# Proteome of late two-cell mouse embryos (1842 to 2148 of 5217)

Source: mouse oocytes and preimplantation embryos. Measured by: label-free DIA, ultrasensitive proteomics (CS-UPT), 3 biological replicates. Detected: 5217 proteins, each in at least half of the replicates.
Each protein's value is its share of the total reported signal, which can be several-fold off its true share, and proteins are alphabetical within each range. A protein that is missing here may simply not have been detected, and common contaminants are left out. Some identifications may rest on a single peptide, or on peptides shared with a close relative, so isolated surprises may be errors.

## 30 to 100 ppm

| symbol | protein name |
| --- | --- |
| Aaas | Aladin |
| Abcb7 | Iron-sulfur clusters transporter ABCB7, mitochondrial |
| Abhd4 | (Lyso)-N-acylphosphatidylethanolamine lipase |
| Acaa1b | 3-ketoacyl-CoA thiolase B, peroxisomal |
| Acaa2 | 3-ketoacyl-CoA thiolase, mitochondrial |
| Acsl4 | Long-chain-fatty-acid--CoA ligase 4 |
| Acyp1 | Acylphosphatase-1 |
| Afg3l1 | Mitochondrial inner membrane m-AAA protease component AFG3L1 |
| Agfg1 | Arf-GAP domain and FG repeat-containing protein 1 |
| Aida | Axin interactor, dorsalization-associated protein |
| Akr1b7 | Aldo-keto reductase family 1 member B7 |
| Amdhd2 | N-acetylglucosamine-6-phosphate deacetylase |
| Ampd2 | AMP deaminase 2 |
| Ampd3 | AMP deaminase 3 |
| Ap1g1 | AP-1 complex subunit gamma-1 |
| Ap1s1 | AP-1 complex subunit sigma-1A |
| Arfgap3 | ADP-ribosylation factor GTPase-activating protein 3 |
| Arhgap28 | Rho GTPase-activating protein 28 |
| Arpc1a | Actin-related protein 2/3 complex subunit 1A |
| Arrdc1 | Arrestin domain-containing protein 1 |
| Asz1 | Ankyrin repeat, SAM and basic leucine zipper domain-containing protein 1 |
| Atad3a | ATPase family AAA domain-containing protein 3A |
| Atox1 | Copper transport protein ATOX1 |
| Atp2b1 | Plasma membrane calcium-transporting ATPase 1 |
| Aurka | Aurora kinase A |
| Bcl7c | B-cell CLL/lymphoma 7 protein family member C |
| Bod1 | Biorientation of chromosomes in cell division protein 1 |
| Bpnt1 | 3'(2'),5'-bisphosphate nucleotidase 1 |
| Btbd1 | BTB/POZ domain-containing protein 1 |
| Btg4 | Protein BTG4 |
| Caprin1 | Caprin-1 |
| Carmil1 | F-actin-uncapping protein LRRC16A |
| Ccdc186 | Coiled-coil domain-containing protein 186 |
| Ccna2 | Cyclin-A2 |
| Ccs | Copper chaperone for superoxide dismutase |
| Cdc20 | Cell division cycle protein 20 homolog |
| Cds1 | Phosphatidate cytidylyltransferase 1 |
| Cenpv | Centromere protein V |
| Cers2 | Ceramide synthase 2 |
| Chmp5 | Charged multivesicular body protein 5 |
| Ciao1 | Probable cytosolic iron-sulfur protein assembly protein CIAO1 |
| Cks2 | Cyclin-dependent kinases regulatory subunit 2 |
| Clasp2 | CLIP-associating protein 2 |
| Clcc1 | Chloride channel CLIC-like protein 1 |
| Clptm1 | Putative lipid scramblase CLPTM1 |
| Clpx | ATP-dependent clpX-like chaperone, mitochondrial |
| Cmc1 | COX assembly mitochondrial protein homolog |
| Cmtr1 | Cap-specific mRNA (nucleoside-2'-O-)-methyltransferase 1 |
| Cnot10 | CCR4-NOT transcription complex subunit 10 |
| Cnot9 | CCR4-NOT transcription complex subunit 9 |
| Cope | Coatomer subunit epsilon |
| Cops7b | COP9 signalosome complex subunit 7b |
| Cpsf3 | Cleavage and polyadenylation specificity factor subunit 3 |
| Ctsl | Procathepsin L |
| Cul5 | Cullin-5 |
| Dclk1 | Serine/threonine-protein kinase DCLK1 |
| Dcxr | L-xylulose reductase |
| Ddhd1 | Phospholipase DDHD1 |
| Ddx21 | Nucleolar RNA helicase 2 |
| Derl1 | Derlin-1 |
| Dhrs1 | Dehydrogenase/reductase SDR family member 1 |
| Dicer1 | Endoribonuclease Dicer |
| Dnal4 | Dynein axonemal light chain 4 |
| Dnpep | Aspartyl aminopeptidase |
| Dppa2 | Developmental pluripotency-associated protein 2 |
| Eef1a2 | Elongation factor 1-alpha 2 |
| Eef1akmt1 | EEF1A lysine methyltransferase 1 |
| Eif3f | Eukaryotic translation initiation factor 3 subunit F |
| Elac2 | Zinc phosphodiesterase ELAC protein 2 |
| Eps15 | Epidermal growth factor receptor substrate 15 |
| Eps8 | Epidermal growth factor receptor kinase substrate 8 |
| Ergic3 | Endoplasmic reticulum-Golgi intermediate compartment protein 3 |
| Erlin1 | Erlin-1 |
| Esyt2 | Extended synaptotagmin-2 |
| Ethe1 | Persulfide dioxygenase ETHE1, mitochondrial |
| F10 | Coagulation factor X |
| Faf1 | FAS-associated factor 1 |
| Fam32a | Protein FAM32A |
| Fasn | Fatty acid synthase |
| Fbxo30 | F-box only protein 30 |
| Fbxo7 | F-box only protein 7 |
| Fdx2 | Ferredoxin-2, mitochondrial |
| Fyco1 | FYVE and coiled-coil domain-containing protein 1 |
| G3bp1 | Ras GTPase-activating protein-binding protein 1 |
| Gapvd1 | GTPase-activating protein and VPS9 domain-containing protein 1 |
| Gart | Trifunctional purine biosynthetic protein adenosine-3 |
| Gcnt1 | Beta-1,3-galactosyl-O-glycosyl-glycoprotein beta-1,6-N-acetylglucosaminyltransferase |
| Gid4 | Glucose-induced degradation protein 4 homolog |
| Gins3 | DNA replication complex GINS protein PSF3 |
| Gmfb | Glia maturation factor beta |
| Gnai1 | Guanine nucleotide-binding protein G(i) subunit alpha-1 |
| Gnl1 | Guanine nucleotide-binding protein-like 1 |
| Golt1b | Vesicle transport protein GOT1B |
| Gosr2 | Golgi SNAP receptor complex member 2 |
| Gpaa1 | GPI-anchor transamidase component GPAA1 |
| Gpcpd1 | Glycerophosphocholine phosphodiesterase GPCPD1 |
| Gspt1 | Eukaryotic peptide chain release factor GTP-binding subunit ERF3A |
| Gsto1 | Glutathione S-transferase omega-1 |
| Gtf2a2 | Transcription initiation factor IIA subunit 2 |
| Hacd3 | Very-long-chain (3R)-3-hydroxyacyl-CoA dehydratase 3 |
| Hax1 | HCLS1-associated protein X-1 |
| Hcfc1 | Host cell factor 1 |
| Hdhd2 | Haloacid dehalogenase-like hydrolase domain-containing protein 2 |
| Hdhd5 | Haloacid dehalogenase-like hydrolase domain-containing 5 |
| Hectd3 | E3 ubiquitin-protein ligase HECTD3 |
| Hint3 | Adenosine 5'-monophosphoramidase HINT3 |
| Hmgb3 | High mobility group protein B3 |
| Hsdl2 | Hydroxysteroid dehydrogenase-like protein 2 |
| Hspbp1 | Hsp70-binding protein 1 |
| Ier3ip1 | Immediate early response 3-interacting protein 1 |
| Igf2r | Cation-independent mannose-6-phosphate receptor |
| Igsf3 | Immunoglobulin superfamily member 3 |
| Irf3 | Interferon regulatory factor 3 |
| Kdm1b | Lysine-specific histone demethylase 1B |
| Kif20a | Kinesin-like protein KIF20A |
| Klc1 | Kinesin light chain 1 |
| Lamtor5 | Ragulator complex protein LAMTOR5 |
| Lin7c | Protein lin-7 homolog C |
| Lmf2 | Lipase maturation factor 2 |
| Lpcat1 | Lysophosphatidylcholine acyltransferase 1 |
| Lrrfip2 | Leucine-rich repeat flightless-interacting protein 2 |
| Magi1 | Membrane-associated guanylate kinase, WW and PDZ domain-containing protein 1 |
| Matr3 | Matrin-3 |
| Mavs | Mitochondrial antiviral-signaling protein |
| Mcu | Calcium uniporter protein, mitochondrial |
| Mettl26 | Methyltransferase-like 26 |
| Mfn1 | Mitofusin-1 |
| Mfsd1 | Lysosomal dipeptide transporter MFSD1 |
| Micu2 | Calcium uptake protein 2, mitochondrial |
| Mid1 | E3 ubiquitin-protein ligase Midline-1 |
| Mob4 | MOB-like protein phocein |
| Mogs | Mannosyl-oligosaccharide glucosidase |
| Mon2 | Protein MON2 homolog |
| Mpc1 | Mitochondrial pyruvate carrier 1 |
| Mrps25 | Small ribosomal subunit protein mS25 |
| Msh4 | MutS protein homolog 4 |
| Msra | Mitochondrial peptide methionine sulfoxide reductase |
| Mtmr2 | Phosphatidylinositol-3,5-bisphosphate 3-phosphatase MTMR2 |
| Mtpap | Poly(A) RNA polymerase, mitochondrial |
| Mtpn | Myotrophin |
| Mycbp | c-Myc-binding protein |
| Myg1 | MYG1 exonuclease |
| Napg | Gamma-soluble NSF attachment protein |
| Nat14 | Probable N-acetyltransferase 14 |
| Natd1 | Protein NATD1 |
| Naxd | ATP-dependent (S)-NAD(P)H-hydrate dehydratase |
| Nck1 | SH2/SH3 adapter protein Nck1 |
| Ndrg4 | Protein NDRG4 |
| Ndufaf7 | Protein arginine methyltransferase NDUFAF7, mitochondrial |
| Ndufb2 | NADH dehydrogenase [ubiquinone] 1 beta subcomplex subunit 2, mitochondrial |
| Ndufs8 | NADH dehydrogenase [ubiquinone] iron-sulfur protein 8, mitochondrial |
| Necap1 | Adaptin ear-binding coat-associated protein 1 |
| Nhlrc2 | NHL repeat-containing protein 2 |
| Nit2 | Omega-amidase NIT2 |
| Nlrp9c | NACHT, LRR and PYD domains-containing protein 9C |
| Npc1 | NPC intracellular cholesterol transporter 1 |
| Ntmt1 | N-terminal Xaa-Pro-Lys N-methyltransferase 1 |
| Nub1 | NEDD8 ultimate buster 1 |
| Nubpl | Iron-sulfur cluster transfer protein NUBPL |
| Nudcd2 | NudC domain-containing protein 2 |
| Nudt8 | Mitochondrial coenzyme A diphosphatase NUDT8 |
| Nup160 | Nuclear pore complex protein Nup160 |
| Nup43 | Nucleoporin Nup43 |
| Nup58 | Nucleoporin p58/p45 |
| Nup88 | Nuclear pore complex protein Nup88 |
| Oat | Ornithine aminotransferase, mitochondrial |
| Oosp3 | Oocyte-secreted protein 3 |
| Os9 | Protein OS-9 |
| Otulin | Ubiquitin thioesterase otulin |
| Paip2b | Polyadenylate-binding protein-interacting protein 2B |
| Pam16 | Mitochondrial import inner membrane translocase subunit TIM16 |
| Pan3 | PAN2-PAN3 deadenylation complex subunit Pan3 |
| Patj | InaD-like protein |
| Pcbd2 | Pterin-4-alpha-carbinolamine dehydratase 2 |
| Pcyt1a | Choline-phosphate cytidylyltransferase A |
| Pdap1 | 28 kDa heat- and acid-stable phosphoprotein |
| Pdcd10 | Programmed cell death protein 10 |
| Pdpr | Pyruvate dehydrogenase phosphatase regulatory subunit, mitochondrial |
| Pex1 | Peroxisomal ATPase PEX1 |
| Pfkp | ATP-dependent 6-phosphofructokinase, platelet type |
| Pgm3 | Phosphoacetylglucosamine mutase |
| Phactr4 | Phosphatase and actin regulator 4 |
| Pigt | GPI-anchor transamidase component PIGT |
| Pikfyve | 1-phosphatidylinositol 3-phosphate 5-kinase |
| Pmpcb | Mitochondrial-processing peptidase subunit beta |
| Pnn | Pinin |
| Polr2b | DNA-directed RNA polymerase II subunit RPB2 |
| Ppp1r10 | Serine/threonine-protein phosphatase 1 regulatory subunit 10 |
| Ppp1r21 | Protein phosphatase 1 regulatory subunit 21 |
| Pqbp1 | Polyglutamine-binding protein 1 |
| Prc1 | Protein regulator of cytokinesis 1 |
| Prmt5 | Protein arginine N-methyltransferase 5 |
| Prpf6 | Pre-mRNA-processing factor 6 |
| Prpf8 | Pre-mRNA-processing-splicing factor 8 |
| Prxl2a | Peroxiredoxin-like 2A |
| Psmc5 | 26S proteasome regulatory subunit 8 |
| Ptpn23 | Tyrosine-protein phosphatase non-receptor type 23 |
| Pygb | Glycogen phosphorylase, brain form |
| Q9CWU4 | UPF0690 protein C1orf52 homolog |
| Rab38 | Ras-related protein Rab-38 |
| Ranbp9 | Ran-binding protein 9 |
| Rap1gds1 | Rap1 GTPase-GDP dissociation stimulator 1 |
| Rbm12 | RNA-binding protein 12 |
| Rbm27 | RNA-binding protein 27 |
| Rbm8a | RNA-binding protein 8A |
| Rchy1 | RING finger and CHY zinc finger domain-containing protein 1 |
| Rela | Transcription factor p65 |
| Renbp | N-acylglucosamine 2-epimerase |
| Rer1 | Protein RER1 |
| Rfc4 | Replication factor C subunit 4 |
| Rimkla | N-acetylaspartylglutamate synthase A |
| Rnf122 | RING finger protein 122 |
| Rnf170 | E3 ubiquitin-protein ligase RNF170 |
| Rnf25 | E3 ubiquitin-protein ligase RNF25 |
| Rpl10a | Large ribosomal subunit protein uL1 |
| Rpl23 | Large ribosomal subunit protein uL14 |
| Rpl35 | Large ribosomal subunit protein uL29 |
| Rpl37 | Large ribosomal subunit protein eL37 |
| Rplp2 | Large ribosomal subunit protein P2 |
| Rps17 | Small ribosomal subunit protein eS17 |
| Rps27 | Small ribosomal subunit protein eS27 |
| Rps27a | Ubiquitin-ribosomal protein eS31 fusion protein |
| Sap18 | Histone deacetylase complex subunit SAP18 |
| Sars2 | Serine--tRNA ligase, mitochondrial |
| Scamp2 | Secretory carrier-associated membrane protein 2 |
| Scamp5 | Secretory carrier-associated membrane protein 5 |
| Scarb1 | Scavenger receptor class B member 1 |
| Sccpdh | Saccharopine dehydrogenase-like oxidoreductase |
| Scfd2 | Sec1 family domain-containing protein 2 |
| Sco1 | Protein SCO1 homolog, mitochondrial |
| Sec23ip | SEC23-interacting protein |
| Sf3a3 | Splicing factor 3A subunit 3 |
| Sgf29 | SAGA-associated factor 29 |
| Sgpl1 | Sphingosine-1-phosphate lyase 1 |
| Sh2d3c | SH2 domain-containing protein 3C |
| Sh3glb1 | Endophilin-B1 |
| Sh3pxd2b | SH3 and PX domain-containing protein 2B |
| Shtn1 | Shootin-1 |
| Skic8 | Superkiller complex protein 8 |
| Slc30a3 | Probable proton-coupled zinc antiporter SLC30A3 |
| Slc35f6 | Solute carrier family 35 member F6 |
| Smarca4 | SWI/SNF-related matrix-associated actin-dependent regulator of chromatin subfamily A member 4 |
| Smarca5 | SWI/SNF-related matrix-associated actin-dependent regulator of chromatin subfamily A member 5 |
| Smarce1 | SWI/SNF-related matrix-associated actin-dependent regulator of chromatin subfamily E member 1 |
| Smndc1 | Survival of motor neuron-related-splicing factor 30 |
| Snap23 | Synaptosomal-associated protein 23 |
| Snrnp70 | U1 small nuclear ribonucleoprotein 70 kDa |
| Snrpa1 | U2 small nuclear ribonucleoprotein A' |
| Snrpe | Small nuclear ribonucleoprotein E |
| Snx11 | Sorting nexin-11 |
| Specc1l | Cytospin-A |
| Spp2 | Secreted phosphoprotein 24 |
| Spr | Sepiapterin reductase |
| Sptan1 | Spectrin alpha chain, non-erythrocytic 1 |
| Srpk2 | SRSF protein kinase 2 |
| Srrt | Serrate RNA effector molecule homolog |
| Srsf5 | Serine/arginine-rich splicing factor 5 |
| Srsf9 | Serine/arginine-rich splicing factor 9 |
| Strip1 | Striatin-interacting protein 1 |
| Stx16 | Syntaxin-16 |
| Stx8 | Syntaxin-8 |
| Stxbp6 | Syntaxin-binding protein 6 |
| Suz12 | Polycomb protein Suz12 |
| Szrd1 | SUZ RNA-binding domain-containing |
| Szt2 | KICSTOR complex protein SZT2 |
| Tacc1 | Transforming acidic coiled-coil-containing protein 1 |
| Tfb1m | Dimethyladenosine transferase 1, mitochondrial |
| Thrap3 | Thyroid hormone receptor-associated protein 3 |
| Timm9 | Mitochondrial import inner membrane translocase subunit Tim9 |
| Tmem109 | Voltage-gated monoatomic cation channel TMEM109 |
| Tmem11 | Transmembrane protein 11, mitochondrial |
| Tmem230 | Transmembrane protein 230 |
| Tmem43 | Transmembrane protein 43 |
| Tmem63b | Mechanosensitive cation channel TMEM63B |
| Tmem9 | Proton-transporting V-type ATPase complex assembly regulator TMEM9 |
| Tollip | Toll-interacting protein |
| Trps1 | Zinc finger transcription factor Trps1 |
| Tsn | Translin |
| Ttyh3 | Protein tweety homolog 3 |
| Tulp3 | Tubby-related protein 3 |
| Tusc2 | Tumor suppressor candidate 2 |
| Txlna | Alpha-taxilin |
| Txndc12 | Thioredoxin domain-containing protein 12 |
| U2af2 | Splicing factor U2AF 65 kDa subunit |
| Uap1l1 | UDP-N-acetylhexosamine pyrophosphorylase-like protein 1 |
| Ubac1 | Ubiquitin-associated domain-containing protein 1 |
| Ubac2 | Ubiquitin-associated domain-containing protein 2 |
| Ube2a | Ubiquitin-conjugating enzyme E2 A |
| Ube4b | Ubiquitin conjugation factor E4 B |
| Ublcp1 | Ubiquitin-like domain-containing CTD phosphatase 1 |
| Ubxn7 | UBX domain-containing protein 7 |
| Ufsp2 | Ufm1-specific protease 2 |
| Ugdh | UDP-glucose 6-dehydrogenase |
| Unc45a | Protein unc-45 homolog A |
| Uqcr10 | Cytochrome b-c1 complex subunit 9 |
| Usp2 | Ubiquitin carboxyl-terminal hydrolase 2 |
| Usp8 | Ubiquitin carboxyl-terminal hydrolase 8 |
| Uxs1 | UDP-glucuronic acid decarboxylase 1 |
| Vamp4 | Vesicle-associated membrane protein 4 |
| Vcan | Versican core protein |
| Vps11 | Vacuolar protein sorting-associated protein 11 homolog |
| Vps45 | Vacuolar protein sorting-associated protein 45 |
| Vwa8 | von Willebrand factor A domain-containing protein 8 |
| Xrcc4 | DNA repair protein XRCC4 |
| Ypel2/Ypel1 | Protein yippee-like 2 |
| Zfyve19 | Abscission/NoCut checkpoint regulator |
| Znf706 | Zinc finger protein 706 |